== Transporter, hydrophobe/amphiphile efflux-1 (HAE1) family (Amuc_2042), Akkermansia muciniphila [B2UP81] ==

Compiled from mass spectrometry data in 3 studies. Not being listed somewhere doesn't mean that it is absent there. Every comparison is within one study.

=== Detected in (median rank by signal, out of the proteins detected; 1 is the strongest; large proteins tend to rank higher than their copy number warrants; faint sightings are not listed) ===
- cultured cells [rank 290 of 1100 (2 studies, 180 to 400)]
- feces (Mus musculus with Bacteroides caecimuris with Akkermansia muciniphila) [rank 2100 of 3900 (1 study)]

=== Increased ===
- feces of gnotobiotic mice colonized with Bacteroides caecimuris | added Akkermansia muciniphila vs Bacteroides caecimuris alone, in control mice | quantified only in wild type, +Akkermansia (n=6)
- feces of gnotobiotic mice colonized with Bacteroides caecimuris | added Akkermansia muciniphila vs Bacteroides caecimuris alone, in Hsp60-deleted mice | quantified only in Hsp60 deletion, +Akkermansia (n=6)